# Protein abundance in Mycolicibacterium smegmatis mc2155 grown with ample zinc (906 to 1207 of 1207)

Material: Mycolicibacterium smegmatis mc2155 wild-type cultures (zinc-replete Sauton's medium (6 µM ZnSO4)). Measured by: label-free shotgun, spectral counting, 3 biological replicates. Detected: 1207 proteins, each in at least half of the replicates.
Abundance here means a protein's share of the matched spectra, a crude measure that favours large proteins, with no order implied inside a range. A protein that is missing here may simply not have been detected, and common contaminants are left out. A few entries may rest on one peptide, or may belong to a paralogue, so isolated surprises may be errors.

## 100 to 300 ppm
Glutamate-1-semialdehyde 2,1-aminomutase (hemL); Secreted protein (MSMEG_0423); pyridoxal kinase (MSMEG_0464); Hydrolase, alpha/beta fold family protein, putative (MSMEG_1655); MSMEG_2391; Uncharacterized protein (MSMEG_3542); UPF0434 protein MSMEG_3764 (MSMEG_3764); Ribosomal RNA small subunit methyltransferase E (MSMEG_4502); Bacterial extracellular solute-binding protein, family protein 5 (MSMEG_4999); N-acetylmuramoyl-L-alanine amidase (MSMEG_5315); MSMEG_5471; Propionyl-CoA carboxylase beta chain (MSMEG_6391); Secreted protein (MSMEG_6815); CTP synthase (pyrG); Recombination protein RecR (recR).

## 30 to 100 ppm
Aminoglycoside 2'-N-acetyltransferase (aac); Acetylornithine aminotransferase (argD); Argininosuccinate synthase (argG); Ferritin BfrB (bfrB); 4-hydroxy-2-oxovalerate aldolase 2 (bphI-2); Biotin synthase auxiliary protein (bsaP); Type III pantothenate kinase (coaX); Carboxypeptidase DacB (dacB); D-alanine--D-alanine ligase (ddl); D-erythrulose-4-phosphate isomerase 2 (derI2); Elongation factor P (efp); GTPase Era (era); ESX-1 secretion-associated protein EspG1 (espG1); Acetolactate synthase small subunit (ilvH).
HTH-type transcriptional repressor LfrR (lfrR); Probable endoribonuclease MazF (mazF); Response regulator MprA (mprA); Serine/threonine protein phosphatase PstP (MSMEG_0033); CobQ/CobB/MinD/ParA nucleotide binding domain-containing protein (MSMEG_0053); Secretion protein EspD (MSMEG_0058); Taurine import ATP-binding protein TauB (MSMEG_0116); Mce-family protein mce1f (MSMEG_0139); Secreted protein (MSMEG_0221); Metallopeptidase (MSMEG_0234); Secreted peptidase (MSMEG_0247); 3-ketoacyl-CoA thiolase (MSMEG_0373); MSMEG_0399; Transferase (MSMEG_0422).
Allophanate hydrolase subunit 1 (MSMEG_0436); Mycothiol-dependent maleylpyruvate isomerase metal-binding domain-containing protein (MSMEG_0441); GntR-family protein transcriptional regulator (MSMEG_0535); Transcriptional regulator, putative (MSMEG_0540); Glyoxalase family protein (MSMEG_0608); Oxidoreductase (MSMEG_0686); Oxidoreductase YqjQ (MSMEG_0771); MSMEG_0791; MSMEG_0826; Short chain dehydrogenase (MSMEG_0876); MSMEG_0905; DUF2993 domain-containing protein (MSMEG_0923); DUF3109 family protein (MSMEG_0938); Transmembrane protein (MSMEG_0940).
MSMEG_0943; UPF0336 protein MSMEG_0948 (MSMEG_0948); MSMEG_0956; Uncharacterized protein (MSMEG_0963); Peptidase (MSMEG_0966); Thioredoxin domain-containing protein (MSMEG_0971); CobQ/CobB/MinD/ParA nucleotide binding domain-containing protein (MSMEG_0975); Uncharacterized protein (MSMEG_0976); Acetyltransferase, gnat family protein, putative (MSMEG_1001); Periplasmic binding protein (MSMEG_1039); MSMEG_1041; ABC-type molybdenum transport system, ATPase component (MSMEG_1046); Hexapeptide transferase family protein (MSMEG_1055); Amidase (MSMEG_1090).
DUF3298 domain-containing protein (MSMEG_1150); PE-PPE domain-containing protein (MSMEG_1176); MSMEG_1183; Serine esterase, cutinase family protein (MSMEG_1184); Transcriptional regulator (MSMEG_1317); UPF0336 protein MSMEG_1340 (MSMEG_1340); Hydrolase, alpha/beta fold family protein (MSMEG_1352); ABC1 family protein (MSMEG_1353); MSMEG_1476; Luciferase-like domain-containing protein (MSMEG_1514); histidine kinase (MSMEG_1515); NADH:flavin oxidoreductase/nadh oxidase (MSMEG_1645); Taurine-pyruvate aminotransferase (MSMEG_1662); MSMEG_1670.
Purine nucleoside phosphorylase (MSMEG_1701); Uncharacterized protein (MSMEG_1722); ISMsm1, transposase orfA (MSMEG_1728); NAD(P)H dehydrogenase (quinone) (MSMEG_1735); Oxidoreductase (MSMEG_1742); Prokaryotic metallothionein (MSMEG_1766); Rho termination factor-like N-terminal domain-containing protein (MSMEG_1790); MSMEG_1819; MSMEG_1850; MSMEG_1852; MSMEG_1890; UPF0182 protein MSMEG_1959/MSMEI_1915 (MSMEG_1959); N5,N10-methylenetetrahydromethanopterin reductase-related protein (MSMEG_1996); MSMEG_2016.
Transcriptional regulator, MerR family protein (MSMEG_2017); Pyridoxal phosphate homeostasis protein (MSMEG_2032); DUF6285 domain-containing protein (MSMEG_2068); Serine esterase, cutinase family protein (MSMEG_2095); Lysine N-acyltransferase MbtK (MSMEG_2128); Gp36 protein (MSMEG_2142); Transcriptional regulator, TetR family protein (MSMEG_2225); MSMEG_2271; Metal-binding protein, possibly nucleic-acid binding protein (MSMEG_2417); OsmC-like protein (MSMEG_2421); Amidohydrolase 3 (MSMEG_2431); MSMEG_2441; HAD-superfamily protein hydrolase, subfamily protein IIA (MSMEG_2451); Oxidoreductase (MSMEG_2516).
Glycerate kinase (MSMEG_2528); MSMEG_2532; Uncharacterized protein (MSMEG_2582); MSMEG_2587; Short chain dehydrogenase (MSMEG_2598); Pyridine nucleotide-disulphide oxidoreductase family protein (MSMEG_2611); MSMEG_2618; YlxR domain-containing protein (MSMEG_2626); Carveol dehydrogenase (MSMEG_2687); Limonene-1,2-epoxide hydrolase domain-containing protein (MSMEG_2698); ABC-type polar-amino-acid transporter (MSMEG_2728); Conserved hypothetical alanine and leucine rich protein (MSMEG_2746); MSMEG_2752; DUF7455 domain-containing protein (MSMEG_2756).
Hydrolase, alpha/beta fold family protein (MSMEG_2786); Pyridoxamine 5'-phosphate oxidase family protein (MSMEG_2791); Transcriptional accessory protein (MSMEG_2839); Metallo-beta-lactamase family protein (MSMEG_2975); Metallopeptidase, zinc binding (MSMEG_3000); MmcQ/YjbR family DNA-binding protein (MSMEG_3014); MSMEG_3044; MSMEG_3065; MSMEG_3076; D-ribose-binding periplasmic protein (MSMEG_3095); Conserved protein, DUF59 (MSMEG_3127); Band 7 protein (MSMEG_3155); MSMEG_3183; ABC-type molybdenum transport system, ATPase component/photorepair protein PhrA (MSMEG_3215).
MSMEG_3221; DUF4190 domain-containing protein (MSMEG_3229); Sulfurtransferase (MSMEG_3238); Thioesterase-like superfamily protein (MSMEG_3261); tryptophan synthase (MSMEG_3309); Uncharacterized protein (MSMEG_3325); Transcriptional regulator, ArsR family protein (MSMEG_3372); MSMEG_3455; Ferric uptake regulation protein (MSMEG_3460); Acyl-AMP synthetase (MSMEG_3465); RNA-binding protein (MSMEG_3467); MmpS5 protein (MSMEG_3495); threonine ammonia-lyase (MSMEG_3532); MSMEG_3535.
Uncharacterized protein (MSMEG_3537); Carboxymethylenebutenolidase (MSMEG_3558); Cytidine/deoxycytidylate deaminase, zinc-binding region (MSMEG_3575); Anthranilate dioxygenase reductase (MSMEG_3594); MSMEG_3642; Membrane associated protein (MSMEG_3651); Trypsin domain-containing protein (MSMEG_3661); Secreted protein (MSMEG_3686); Uncharacterized protein (MSMEG_3688); MSMEG_3738; Uncharacterized protein (MSMEG_3752); TPR-repeat-containing protein (MSMEG_3754); Putative 3-methyladenine DNA glycosylase (MSMEG_3759); MSMEG_3776.
MSMEG_3839; MSMEG_3871; MSMEG_3875; LppK protein (MSMEG_3904); Thioesterase (MSMEG_3908); Peptidase M52, hydrogen uptake protein (MSMEG_3927); Universal stress protein family protein (MSMEG_3940); Zinc finger CGNR domain-containing protein (MSMEG_4029); Transcriptional regulator, GntR family protein (MSMEG_4042); Hydrolase (MSMEG_4079); Transposase (MSMEG_4156); Phosphoribosyltransferase (MSMEG_4215); MSMEG_4228; Uncharacterized protein (MSMEG_4249).
Polyketide cyclase / dehydrase and lipid transport (MSMEG_4252); NLP/P60 family protein (MSMEG_4256); Cytochrome bc1 complex cytochrome b subunit (MSMEG_4263); MSMEG_4275; Regulatory protein (MSMEG_4304); DUF3052 domain-containing protein (MSMEG_4321); Short chain dehydrogenase (MSMEG_4330); Mucin (MSMEG_4399); MSMEG_4437; LppP protein (MSMEG_4475); Uncharacterized protein (MSMEG_4479); Cytidine deaminase (MSMEG_4494); assimilatory sulfite reductase (ferredoxin) (MSMEG_4527); Saccharopine dehydrogenase (MSMEG_4632).
Peptidase S9, prolyl oligopeptidase (MSMEG_4633); MSMEG_4644; Sugar ABC transporter substrate-binding protein (MSMEG_4658); Diacylglycerol O-acyltransferase (MSMEG_4705); MSMEG_4724; Hemophore-related protein (MSMEG_4804); MSMEG_4899; L-threonylcarbamoyladenylate synthase (MSMEG_4948); Homoserine dehydrogenase (MSMEG_4957); Uncharacterized protein (MSMEG_4965); Smu12A (MSMEG_5010); NAD-dependent malic enzyme (MSMEG_5055); MSMEG_5132; Methyltransferase type 11 (MSMEG_5176).
Probable enoyl-CoA hydratase EchA17 (MSMEG_5198); Hydrolase (MSMEG_5210); MSMEG_5222; DUF6542 domain-containing protein (MSMEG_5223); Acyl-[ACP] desaturase (MSMEG_5248); GntR-family protein transcriptional regulator (MSMEG_5375); Propionate--CoA ligase (MSMEG_5404); Retinol dehydrogenase 13 (MSMEG_5430); Molybdopterin molybdenumtransferase (MSMEG_5470); 2-hydroxy-3-oxopropionate reductase (MSMEG_5477); Type I antifreeze protein (MSMEG_5479); non-specific serine/threonine protein kinase (MSMEG_5513); [NADP+] succinate-semialdehyde dehydrogenase (MSMEG_5538); Oxidoreductase, short chain dehydrogenase/reductase family protein (MSMEG_5544).
Transcriptional regulator (MSMEG_5566); Clavaldehyde dehydrogenase (MSMEG_5568); 3-keto-5-aminohexanoate cleavage enzyme (MSMEG_5614); MSMEG_5662; citrate synthase (unknown stereospecificity) (MSMEG_5676); DUF218 domain-containing protein (MSMEG_5741); 4-amino-4-deoxychorismate lyase (MSMEG_5795); MSMEG_5798; MSMEG_5831; MSMEG_5852; Mammalian cell entry protein (MSMEG_5893); Virulence factor mce family protein (MSMEG_5895); Uncharacterized protein (MSMEG_5927); PPE family protein (MSMEG_5989).
Coenzyme A transferase, subunit B (MSMEG_6003); Serine aminopeptidase S33 domain-containing protein (MSMEG_6029); 2-hydroxy-6-ketonona-2,4-dienedioic acid hydrolase (MSMEG_6037); Secreted protein (MSMEG_6040); HTH-type transcriptional regulator MSMEG_6044/MSMEI_5883 (MSMEG_6044); IrpA (MSMEG_6059); Uncharacterized protein (MSMEG_6081); Hydrolase, alpha/beta hydrolase fold family protein (MSMEG_6085); Probable conserved transmembrane protein rich in alanine (MSMEG_6099); MSMEG_6101; MSMEG_6102; MSMEG_6103; Hydrolase (MSMEG_6112); 4-carboxymuconolactone decarboxylase (MSMEG_6150).
Transmembrane protein (MSMEG_6182); Uncharacterized protein (MSMEG_6211); SIMPL domain-containing protein (MSMEG_6215); ATPase family protein associated with various cellular activities (AAA) (MSMEG_6219); MSMEG_6229; Transcriptional regulator (MSMEG_6265); MSMEG_6271; N-acetylmuramoyl-L-alanine amidase (MSMEG_6281); Cyclopropane-fatty-acyl-phospholipid synthase (MSMEG_6284); Putative aminotransferase MSMEG_6286/MSMEI_6121 (MSMEG_6286); ABC transporter, ATP-binding protein (MSMEG_6309); Diol dehydrase gamma subunit (MSMEG_6320); Phosphotransferase enzyme family protein (MSMEG_6337); 6-phosphogluconate dehydrogenase, NAD-binding (MSMEG_6341).
Carboxylesterase Culp6 homolog (MSMEG_6394); Antigen 85-C (MSMEG_6396); Acyltransferase family protein (MSMEG_6408); [NADP+] succinate-semialdehyde dehydrogenase (MSMEG_6452); Metallo-beta-lactamase superfamily protein,putative (MSMEG_6455); Glycine/D-amino acid oxidase (MSMEG_6471); Methyltransferase type 11 (MSMEG_6483); Acyl-CoA dehydrogenase domain protein (MSMEG_6512); Acyl-CoA:diacylglycerol acyltransferase (MSMEG_6583); 5,10-methylenetetrahydrofolate reductase (MSMEG_6596); Hydrolase of the alpha/beta superfamily protein (MSMEG_6597); Oxidoreductase YdbC (MSMEG_6730); Phosphoribulokinase/uridine kinase (MSMEG_6800); Sugar ABC transporter substrate-binding protein (MSMEG_6804).
Transcriptional regulatory protein (MSMEG_6829); ABC transporter, ATP-binding protein GluA (MSMEG_6911); UPF0301 protein MSMEG_6921/MSMEI_6732 (MSMEG_6921); MSMEG_6933; Membrane protein insertase YidC (MSMEG_6942); Glucosamine-6-phosphate deaminase (nagB); Transcription antitermination protein NusB (nusB); Diglucosylglycerate octanoyltransferase (octT); Phosphatidylinositol mannoside acyltransferase (patA); Pyridoxine/pyridoxamine 5'-phosphate oxidase (pdxH); Penicillin-binding protein 1A (ponA1); Peptidyl-tRNA hydrolase (pth); Formate-dependent phosphoribosylglycinamide formyltransferase (purT); Probable dual-specificity RNA methyltransferase RlmN (rlmN).
Anti-sigma factor RshA (rshA); Serine--tRNA ligase (serS); Thiazole synthase (thiG); Threonine synthase (thrC); Anthranilate phosphoribosyltransferase (trpD); Anthranilate synthase component 1 (trpE); Urease subunit alpha (ureC).